**Abhydrolase domain containing 14B (ABHD14B) in Canis lupus**

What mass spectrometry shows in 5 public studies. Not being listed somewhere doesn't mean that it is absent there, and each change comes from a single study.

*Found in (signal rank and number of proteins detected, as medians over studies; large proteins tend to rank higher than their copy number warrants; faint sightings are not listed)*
• mammary tumor: rank 250 of 2000 (1 study)
• cerebrospinal fluid: rank 540 of 1000 (1 study)
• SI-6 cells (Canis lupus familiaris with Influenza A virus): rank 690 of 1300 (1 study)
• MDCK cells (Canis lupus familiaris with Influenza A virus): rank 800 of 1300 (1 study)
• endothelial colony-forming cells: rank 2300 of 7200 (1 study)

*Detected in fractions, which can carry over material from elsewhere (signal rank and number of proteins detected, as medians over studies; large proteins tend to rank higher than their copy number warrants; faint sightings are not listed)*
• duodenum, mucus: rank 240 of 3300 (1 study)
• distal colon, mucus: rank 260 of 3600 (1 study)
• jejunum, mucus: rank 260 of 3500 (1 study)
• ileum, mucus: rank 260 of 3100 (1 study)
• proximal colon, mucus: rank 300 of 3200 (1 study)
• cecum, mucus: rank 290 of 2700 (1 study)

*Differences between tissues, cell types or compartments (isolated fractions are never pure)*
• pooled cerebrospinal fluid from dogs | SEC fraction 3 vs SEC fraction 5 | 3.4-fold higher (n=3)